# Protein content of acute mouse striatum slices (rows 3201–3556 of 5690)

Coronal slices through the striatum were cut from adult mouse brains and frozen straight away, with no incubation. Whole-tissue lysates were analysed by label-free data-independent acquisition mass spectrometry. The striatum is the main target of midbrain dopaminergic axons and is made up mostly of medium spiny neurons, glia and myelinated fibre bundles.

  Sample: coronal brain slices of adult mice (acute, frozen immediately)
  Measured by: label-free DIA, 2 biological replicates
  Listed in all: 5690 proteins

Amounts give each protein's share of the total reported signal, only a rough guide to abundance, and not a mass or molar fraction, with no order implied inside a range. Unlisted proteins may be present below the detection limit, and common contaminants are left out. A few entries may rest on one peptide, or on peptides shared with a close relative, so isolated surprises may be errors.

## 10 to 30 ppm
ABC-type oligopeptide transporter ABCB9 (Abcb9); Broad substrate specificity ATP-binding cassette transporter ABCG2 (Abcg2); Tyrosine-protein kinase ABL2 (Abl2); Acetyl-CoA carboxylase 1 (Acaca); Golgi resident protein GCP60 (Acbd3); Peroxisomal acyl-coenzyme A oxidase 1 (Acox1); Lysophosphatidic acid phosphatase type 6 (Acp6); Acetyl-coenzyme A synthetase, cytoplasmic (Acss2); AarF domain-containing protein kinase 1 (Adck1); Adhesion G protein-coupled receptor B2 (Adgrb2); A-kinase anchor protein 10, mitochondrial (Akap10); Aldose reductase-related protein 2 (Akr1b8); RAC-alpha serine/threonine-protein kinase (Akt1); Proline-rich AKT1 substrate 1 (Akt1s1); RAC-gamma serine/threonine-protein kinase (Akt3); Dolichyl-phosphate beta-glucosyltransferase (Alg5); Amyloid beta A4 precursor protein-binding family B member 1-interacting protein (Apbb1ip); Apolipoprotein D (Apod); Brefeldin A-inhibited guanine nucleotide-exchange protein 1 (Arfgef1); Rho GTPase-activating protein 23 (Arhgap23); ADP-ribosylation factor-like protein 1 (Arl1); ADP-ribosylation factor-like protein 2 (Arl2); Arf-GAP with SH3 domain, ANK repeat and PH domain-containing protein 2 (Asap2); Acid-sensing ion channel 1 (Asic1); Autophagy-related protein 2 homolog B (Atg2b); Beta-2-microglobulin (B2m); BAI1-associated protein 3 (Baiap3); B-cell receptor-associated protein 29 (Bcap29); Branched-chain-amino-acid aminotransferase, mitochondrial (Bcat2).
2-oxoisovalerate dehydrogenase subunit alpha, mitochondrial (Bckdha); Branched-chain alpha-ketoacid dehydrogenase kinase (Bckdk); Bcl-2-like protein 1 (Bcl2l1); bMERB domain-containing protein 1 (Bmerb1); BLOC-1-related complex subunit 5 (Borcs5); Complement C1q tumor necrosis factor-related protein 4 (C1qtnf4); C2 domain-containing protein 5 (C2cd5); Carbonic anhydrase 4 (Ca4); Calmodulin-regulated spectrin-associated protein 1 (Camsap1); Calpain-1 catalytic subunit (Capn1); Calpain-5 (Capn5); Cocaine- and amphetamine-regulated transcript protein (Cartpt); Cerebellin-1 (Cbln1); Cystathionine beta-synthase (Cbs); Coiled-coil and C2 domain-containing protein 1A (Cc2d1a); Coiled-coil domain-containing protein 22 (Ccdc22); PAT complex subunit CCDC47 (Ccdc47); Mitochondrial potassium channel (Ccdc51); Coiled-coil domain-containing protein 93 (Ccdc93); Cerebral cavernous malformations protein 2 homolog (Ccm2); Vacuolar fusion protein CCZ1 homolog (Ccz1); Hematopoietic progenitor cell antigen CD34 (Cd34); Cdc42 effector protein 1 (Cdc42ep1); Cadherin-10 (Cdh10); Cadherin-11 (Cdh11); Cyclin-dependent kinase 17 (Cdk17); Cyclin-dependent kinase 18 (Cdk18); Phosphatidate cytidylyltransferase 1 (Cds1); Cilia- and flagella-associated protein 36 (Cfap36).
Chromodomain-helicase-DNA-binding protein 4 (Chd4); Choline/ethanolamine kinase (Chkb); Rab proteins geranylgeranyltransferase component A 1 (Chm); N-chimaerin (Chn1); H(+)/Cl(-) exchange transporter 3 (Clcn3); Claudin domain-containing protein 1 (Cldnd1); Chloride intracellular channel protein 1 (Clic1); CAP-Gly domain-containing linker protein 3 (Clip3); Clustered mitochondria protein homolog (Cluh); Clavesin-2 (Clvs2); Protein cornichon homolog 4 (Cnih4); CCR4-NOT transcription complex subunit 1 (Cnot1); Collagen alpha-2(I) chain (Col1a2); Collagen alpha-1(II) chain (Col2a1); COMM domain-containing protein 3 (Commd3); COMM domain-containing protein 9 (Commd9); Coatomer subunit epsilon (Cope); 2-methoxy-6-polyprenyl-1,4-benzoquinol methylase, mitochondrial (Coq5); Cytochrome c oxidase subunit 4 isoform 2, mitochondrial (Cox4i2); Cytochrome c oxidase subunit 7A2-like, mitochondrial (Cox7a2l); Serine/threonine-protein phosphatase CPPED1 (Cpped1); Carnitine O-palmitoyltransferase 1, liver isoform (Cpt1a); Complement component receptor 1-like protein (Cr1l); Cold shock domain-containing protein C2 (Csdc2); Casein kinase I isoform delta (Csnk1d); Cathepsin F (Ctsf); CUE domain-containing protein 2 (Cuedc2); Copper homeostasis protein cutC homolog (Cutc); Fractalkine (Cx3cl1).
Cytochrome P450 2D11 (Cyp2d11); Uncharacterized protein C6orf47 homolog (D17h6s53e); Disheveled-associated activator of morphogenesis 1 (Daam1); Dystroglycan 1 (Dag1); DENN domain-containing protein 10 (Dennd10); Derlin-1 (Derl1); Diacylglycerol kinase theta (Dgkq); Deoxyguanosine kinase, mitochondrial (Dguok); 7-dehydrocholesterol reductase (Dhcr7); Dedicator of cytokinesis protein 10 (Dock10); Dedicator of cytokinesis protein 9 (Dock9); Dr1-associated corepressor (Drap1); Probable E3 ubiquitin-protein ligase DTX3 (Dtx3); Evolutionarily conserved signaling intermediate in Toll pathway, mitochondrial (Ecsit); Eukaryotic translation initiation factor 1 (Eif1); Eukaryotic translation initiation factor 2A (Eif2a); Elongator complex protein 5 (Elp5); Embigin (Emb); ER membrane protein complex subunit 10 (Emc10); ER membrane protein complex subunit 3 (Emc3); ER membrane protein complex subunit 4 (Emc4); Transcription and mRNA export factor ENY2 (Eny2); Erlin-1 (Erlin1); Endoplasmic reticulum metallopeptidase 1 (Ermp1); ERO1-like protein alpha (Ero1a); Exocyst complex component 6 (Exoc6); Protein FAM171B (Fam171b); Protein FAM210A (Fam210a); Protein FAM210B, mitochondrial (Fam210b).
rRNA 2'-O-methyltransferase fibrillarin (Fbl); F-box only protein 3 (Fbxo3); F-box only protein 6 (Fbxo6); F-box only protein 7 (Fbxo7); L-fucose kinase (Fcsk); Protein flightless-1 homolog (Flii); Filamin-C (Flnc); Protein farnesyltransferase/geranylgeranyltransferase type-1 subunit alpha (Fnta); Fucose mutarotase (Fuom); RNA-binding protein FXR1 (Fxr1); H/ACA ribonucleoprotein complex subunit 1 (Gar1); Glutamyl-tRNA(Gln) amidotransferase subunit C, mitochondrial (Gatc); Grancalcin (Gca); Stalled ribosome sensor GCN1 (Gcn1); GDP-D-glucose phosphorylase 1 (Gdpgp1); GDNF family receptor alpha-1 (Gfra1); Glucose-induced degradation protein 8 homolog (Gid8); Alanine aminotransferase 1 (Gpt); Glutamate receptor ionotropic, kainate 2 (Grik2); Intracellular hyaluronan-binding protein 4 (Habp4); Host cell factor 1 (Hcfc1); Protein deacetylase HDAC6 (Hdac6); E3 ubiquitin-protein ligase HECW2 (Hecw2); Protein HID1 (Hid1); Protein Hikeshi (Hikeshi); Huntingtin-interacting protein 1 (Hip1); Hydroxymethylglutaryl-CoA synthase, mitochondrial (Hmgcs2); Heat shock 70 kDa protein 1B (Hspa1b); Protein-S-isoprenylcysteine O-methyltransferase (Icmt).
Intraflagellar transport protein 22 homolog (Ift22); Phosphatidylinositol 4,5-bisphosphate 5-phosphatase A (Inpp5j); Immunity-related GTPase family M protein 1 (Irgm1); Integrin beta-8 (Itgb8); Protein jagunal homolog 1 (Jagn1); Junctophilin-4 (Jph4); Potassium voltage-gated channel subfamily A member 6 (Kcna6); Inward rectifier potassium channel 4 (Kcnj4); UPF0606 protein KIAA1549 (Kiaa1549); Kinesin-like protein KIF3A (Kif3a); Kinesin-like protein KIF3B (Kif3b); Importin subunit alpha-3 (Kpna4); LIM and calponin homology domains-containing protein 1 (Limch1); LIM domain-containing protein 2 (Limd2); Leucine-rich repeat-containing protein 4C (Lrrc4c); Leucine-rich repeat and transmembrane domain-containing protein 2 (Lrtm2); Protein LSM14 homolog A (Lsm14a); Putative RNA-binding protein Luc7-like 1 (Luc7l); Complex III assembly factor LYRM7 (Lyrm7); Protein LZIC (Lzic); Leucine zipper putative tumor suppressor 1 (Lzts1); Mitogen-activated protein kinase 8 (Mapk8); Megakaryocyte-associated tyrosine-protein kinase (Matk); Mitochondrial intermediate peptidase (Mipep); Mannosyl-oligosaccharide glucosidase (Mogs); Methylthioribose-1-phosphate isomerase (Mri1); Large ribosomal subunit protein uL11m (Mrpl11); Large ribosomal subunit protein uL18m (Mrpl18); Large ribosomal subunit protein bL28m (Mrpl28).
Large ribosomal subunit protein bL34m (Mrpl34); Large ribosomal subunit protein mL39 (Mrpl39); Large ribosomal subunit protein uL4m (Mrpl4); Large ribosomal subunit protein mL40 (Mrpl40); Large ribosomal subunit protein mL46 (Mrpl46); Large ribosomal subunit protein mL48 (Mrpl48); Large ribosomal subunit protein mL49 (Mrpl49); Large ribosomal subunit protein mL50 (Mrpl50); Large ribosomal subunit protein mL55 (Mrpl55); Small ribosomal subunit protein uS11m (Mrps11); Large ribosomal subunit protein mL66 (Mrps18a); Small ribosomal subunit protein uS2m (Mrps2); Small ribosomal subunit protein mS23 (Mrps23); Small ribosomal subunit protein mS26 (Mrps26); Large ribosomal subunit protein mL65 (Mrps30); Small ribosomal subunit protein uS5m (Mrps5); Small ribosomal subunit protein bS6m (Mrps6); Small ribosomal subunit protein uS9m (Mrps9); Metastasis-associated protein MTA2 (Mta2); Myb-binding protein 1A (Mybbp1a); Alpha-N-acetylgalactosaminidase (Naga); Nuclear cap-binding protein subunit 1 (Ncbp1); Complex I intermediate-associated protein 30, mitochondrial (Ndufaf1); Arginine-hydroxylase NDUFAF5, mitochondrial (Ndufaf5); Serine/threonine-protein kinase Nek9 (Nek9); Na(+)/H(+) exchange regulatory cofactor NHE-RF2 (Nherf2); NHS-like protein 2 (Nhsl2); Nidogen-2 (Nid2); Magnesium transporter NIPA1 (Nipa1).
Neuroligin 4-like (Nlgn4l); Cytosolic 5'-nucleotidase 3A (Nt5c3a); 5'(3')-deoxyribonucleotidase, mitochondrial (Nt5m); Nucleobindin-2 (Nucb2); ADP-ribose pyrophosphatase, mitochondrial (Nudt9); 5-oxoprolinase (Oplah); Oxysterol-binding protein-related protein 2 (Osbpl2); OTU domain-containing protein 7A (Otud7a); Protein kinase C and casein kinase II substrate protein 3 (Pacsin3); Palmdelphin (Palmd); Protein PALS1 (Pals1); Probable proline--tRNA ligase, mitochondrial (Pars2); Poly(rC)-binding protein 3 (Pcbp3); 2',5'-phosphodiesterase 12 (Pde12); 3',5'-cyclic-AMP phosphodiesterase 4D (Pde4d); Pyridoxal-dependent decarboxylase domain-containing protein 1 (Pdxdc1); PHD finger-like domain-containing protein 5A (Phf5a); Phosphatidylinositol 4-kinase type 2-alpha (Pi4k2a); Peptidyl-prolyl cis-trans isomerase NIMA-interacting 4 (Pin4); Type 2 phosphatidylinositol 4,5-bisphosphate 4-phosphatase (Pip4p2); cAMP-dependent protein kinase inhibitor gamma (Pkig); Putative phospholipase B-like 2 (Plbd2); Pleckstrin homology domain-containing family B member 1 (Plekhb1); Perilipin-3 (Plin3); Proteolipid protein 2 (Plp2); Plastin-1 (Pls1); Plexin-B2 (Plxnb2); Pro-MCH (Pmch); Calcium/calmodulin-dependent protein kinase type 1B (Pnck).
Serine/threonine-protein phosphatase 2A 55 kDa regulatory subunit B delta isoform (Ppp2r2d); Serine/threonine-protein phosphatase 4 catalytic subunit (Ppp4c); Serine/threonine-protein phosphatase 6 catalytic subunit (Ppp6c); Prolyl endopeptidase-like (Prepl); 5'-AMP-activated protein kinase catalytic subunit alpha-2 (Prkaa2); 5'-AMP-activated protein kinase subunit beta-2 (Prkab2); Protein PRRC2A (Prrc2a); Phosphatidylserine synthase 2 (Ptdss2); Phosphatidylglycerophosphatase and protein-tyrosine phosphatase 1 (Ptpmt1); Partner of Y14 and mago (Pym1); Ras-related protein Rab-24 (Rab24); Ras-related protein Rab-30 (Rab30); RalA-binding protein 1 (Ralbp1); Ral GTPase-activating protein subunit alpha-1 (Ralgapa1); Ral GTPase-activating protein subunit beta (Ralgapb); RNA guanine-N7 methyltransferase activating subunit (Ramac); Ran-binding protein 3 (Ranbp3); Probable arginine--tRNA ligase, mitochondrial (Rars2); Histone-binding protein RBBP7 (Rbbp7); Retinol dehydrogenase 11 (Rdh11); RalBP1-associated Eps domain-containing protein 2 (Reps2); Reticulophagy regulator 3 (Retreg3); E3 ubiquitin-protein ligase RING1 (Ring1/Rnf2); Retinaldehyde-binding protein 1 (Rlbp1); Required for meiotic nuclear division protein 1 homolog (Rmnd1); E3 ubiquitin-protein ligase RNF123 (Rnf123); RING finger protein 141 (Rnf141); RING-box protein 2 (Rnf7); Ribosomal protein eL22-like 1 (Rpl22l1).
Ribosome-binding protein 1 (Rrbp1); Protein S100-A16 (S100a16); Lysosome membrane protein 2 (Scarb2); Sodium channel protein type 1 subunit alpha (Scn1a); N-terminal kinase-like protein (Scyl1); Syndecan-4 (Sdc4); SEC23-interacting protein (Sec23ip); Semaphorin-4A (Sema4a); Selenide, water dikinase 1 (Sephs1); Actin-histidine N-methyltransferase (Setd3); 14-3-3 protein sigma (Sfn); SH2B adapter protein 1 (Sh2b1); SH3 and multiple ankyrin repeat domains protein 1 (Shank1); SHC-transforming protein 3 (Shc3); Shiftless antiviral inhibitor of ribosomal frameshifting protein homolog (Shfl); Sodium/bile acid cotransporter 4 (Slc10a4); Na(+)/citrate cotransporter (Slc13a5); Solute carrier family 23 member 2 (Slc23a2); Mitochondrial coenzyme A transporter SLC25A42 (Slc25a42); Zinc transporter ZIP12 (Slc39a12); High affinity choline transporter 1 (Slc5a7); Sodium-dependent serotonin transporter (Slc6a4); Sodium/hydrogen exchanger 7 (Slc9a7); Mothers against decapentaplegic homolog 2 (Smad2); SWI/SNF-related matrix-associated actin-dependent regulator of chromatin subfamily A member 2 (Smarca2); Small integral membrane protein 1 (Smim1); U5 small nuclear ribonucleoprotein 40 kDa protein (Snrnp40); SNW domain-containing protein 1 (Snw1); Sorting nexin-17 (Snx17).
Sorting nexin-30 (Snx30); Protein SON (Son); Spartin (Spart); Protein spire homolog 1 (Spire1); Testican-1 (Spock1); Sprouty-related, EVH1 domain-containing protein 1 (Spred1); SPRY domain-containing protein 4 (Spryd4); SPRY domain-containing protein 7 (Spryd7); Serine/arginine repetitive matrix protein 1 (Srrm1); Serine/threonine-protein kinase 25 (Stk25); Serine/threonine-protein kinase 26 (Stk26); Spermatid perinuclear RNA-binding protein (Strbp); Sulfite oxidase, mitochondrial (Suox); FACT complex subunit SPT16 (Supt16h); Sushi domain-containing protein 2 (Susd2); Synaptotagmin-5 (Syt5); Synaptotagmin-6 (Syt6); Phosphatidate cytidylyltransferase, mitochondrial (Tamm41); Serine/threonine-protein kinase TAO2 (Taok2); Teneurin-4 (Tenm4); Transferrin receptor protein 1 (Tfrc); Protein-glutamine gamma-glutamyltransferase 2 (Tgm2); Mitochondrial import inner membrane translocase subunit Tim17-B (Timm17b); Thymidine kinase 2, mitochondrial (Tk2); Triokinase/FMN cyclase (Tkfc); Transmembrane protein 19 (Tmem19); Transmembrane protein 43 (Tmem43); Transmembrane protein 47 (Tmem47); Transmembrane protein 50B (Tmem50b).
Tenascin (Tnc); Tensin-3 (Tns3); DNA topoisomerase 2-beta (Top2b); Tumor protein D53 (Tpd52l1); Trafficking protein particle complex subunit 10 (Trappc10); Trafficking protein particle complex subunit 13 (Trappc13); Trafficking protein particle complex subunit 14 (Trappc14); Translin-associated protein X (Tsnax); Tetraspanin-5 (Tspan5); Tetratricopeptide repeat protein 19, mitochondrial (Ttc19); Tetratricopeptide repeat protein 9A (Ttc9); Tubulin--tyrosine ligase (Ttl); Tubulin alpha chain-like 3 (Tubal3); Ubiquitin-conjugating enzyme E2 E2 (Ube2e2/Ube2e3); UBX domain-containing protein 2B (Ubxn2b); Uridine-cytidine kinase 1 (Uck1); Ubiquitin-related modifier 1 (Urm1); Uroporphyrinogen-III synthase (Uros); Ubiquitin carboxyl-terminal hydrolase 10 (Usp10); Ubiquitin carboxyl-terminal hydrolase 8 (Usp8); Vesicle-associated membrane protein 3 (Vamp3); Vesicle-associated membrane protein 4 (Vamp4); Vascular cell adhesion protein 1 (Vcam1); Vitamin K epoxide reductase complex subunit 1 (Vkorc1); Vacuole membrane protein 1 (Vmp1); Vacuolar protein sorting-associated protein 16 homolog (Vps16); VPS35 endosomal protein-sorting factor-like (Vps35l); Vam6/Vps39-like protein (Vps39); Actin-binding protein WASF2 (Wasf2).
WW domain-binding protein 11 (Wbp11); WW domain-containing oxidoreductase (Wwox); Exportin-T (Xpot); 5'-3' exoribonuclease 2 (Xrn2); Protein YIPF5 (Yipf5); ATP-dependent zinc metalloprotease YME1L1 (Yme1l1); Palmitoyltransferase ZDHHC17 (Zdhhc17); DBIRD complex subunit ZNF326 (Znf326).